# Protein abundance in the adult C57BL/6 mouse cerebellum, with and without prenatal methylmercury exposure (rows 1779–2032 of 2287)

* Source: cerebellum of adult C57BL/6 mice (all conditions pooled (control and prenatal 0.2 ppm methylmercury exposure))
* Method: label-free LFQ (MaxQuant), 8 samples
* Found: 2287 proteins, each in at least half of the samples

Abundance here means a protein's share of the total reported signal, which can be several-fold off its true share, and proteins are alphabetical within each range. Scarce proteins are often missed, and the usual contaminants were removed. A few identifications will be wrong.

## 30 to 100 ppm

* Aarsd1
* Abhd6
* Ablim3
* Abr
* Abraxas2
* Acbd3
* Actl6a
* Adprs
* Aldh3b1/Aldh3b3/Aldh3b2
* Anks1b
* Anxa3
* Arhgap21
* Arhgef12
* Arl8b
* Armt1
* Asns
* Atg7
* Babam2
* Bag5
* Bcar1
* Bcl2l13
* Ca1
* Camsap2
* Capn1
* Ccdc6
* Ccdc93
* Cdc42bpa
* Cdh13
* Ces1c/Ces1d/Ces1
* Clasp1
* Clic6
* Clip2
* Clptm1
* Clstn3
* Comt
* Comtd1
* Cp
* Cpne3
* Csnk1d
* Cstf2
* Ctnnbl1
* Cul1
* Cyp2d11/Cyp2d10
* Ddx19a
* Ddx42
* Ddx46
* Denr
* Dgki
* Diaph1
* Dlgap1
* Dlgap4
* Dnaja4
* Dr1
* Dst
* Edc4
* Eif2b5
* Eif4g2
* Elmo2
* Emc8
* Ephx1
* Eps8
* Esyt1
* Faf2
* Farsa
* Fdps
* Fen1
* Flii
* Folh1
* Fto
* Ggps1
* Gng3
* Golga2
* Golga3
* Gorasp2
* Gria2
* Gria3
* Hapln2
* Hdac11
* Hebp1
* Hexb
* Homer1
* Hp
* Huwe1
* Ik
* Isyna1
* Jpt1
* Kars1
* Kif3a
* Kng1
* Kpna3
* Kyat1
* Kyat3
* Lcp1
* Macroh2a1/Macroh2a2
* Map1s
* Map6d1
* Mapre1
* Mia3
* Mien1
* Mindy1
* Mprip
* Mybbp1a
* Ncan
* Ncs1
* Ndufa11
* Ndufaf3
* Necap2
* Nedd4l
* Nenf
* Nherf2
* Nop56
* Nrxn2
* Ntrk3
* Nudcd2
* Numbl
* Nup155
* Nup93
* Pacs1
* Pcbp3
* Pdlim5
* Pdxdc1
* Pex19
* Pgls
* Phf24
* Pip4k2c
* Pkn1
* Plxnb1
* Plxnb2
* Por
* Ppp6r3
* Preb
* Prmt5
* Prpsap2
* Pycr3
* UPF0598 protein C8orf82 homolog (Q8VE95)
* Rab5a
* Rad21
* Ralb
* Rap1gap2
* Rap2b
* Rbm12
* Rbm25
* Rbx1
* Rell2
* Rps25
* RtcA
* Ryr2
* Sbf1
* Scaf8
* Scg2
* Sdcbp
* Sec23a
* Sema7a
* Shank3
* Shf
* Sik3
* Slc12a6
* Slc9a1
* Smc3
* Snap29
* Snrpf
* Snx6
* Spag7
* Spart
* Specc1
* Srp54
* Srrm2
* Ssr1
* Ssr4
* Sult4a1
* Svop
* Syngap1
* Tbc1d10b
* Tbcel
* Timm44
* Tmx1
* Tnks1bp1
* Tns3/Tns1
* Tpd52
* Trim32
* Trp53i11
* Tspyl4
* Uap1l1
* Uba6
* Ubash3b
* Ube2k
* Ubxn7
* Usp15
* Usp39
* Vps51
* Vwa5a
* Wdr44

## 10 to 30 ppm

* Aacs
* Actl6b
* Afdn
* Ap1s1
* Arfip2
* Arhgap32
* Atp2c1
* Bzw1
* Ca14
* Cab39
* Capg
* Cdc5l
* Cnot1
* Cope
* Cpne6
* Cryzl2
* Ctnnd1
* Dcaf7
* Ddi2
* Eftud2
* Eif2a
* Epm2aip1
* Ercc6
* F8a1
* Gba2
* Isoc1
* Itga6
* Jph3
* Kcnab1
* Lpp
* Mea1
* Mgll
* Mrps34
* Mtor
* Nipsnap3b
* Nqo2
* Nup210
* Osbpl8
* Pdlim1
* Plekho2
* Poldip3
* Prrc2c
* Prrt3
* Psmc4
* Rab9a
* Rprd1a
* Sarm1
* Scyl1
* Sec23ip
* Slc24a2
* Slc25a23
* Spire1
* Sqstm1
* Tacc1
* Tbcc
* Thnsl1
* Thumpd1
* Tomm34
* Ttc7b
* Wdr13
* Xpo7
* Zbtb18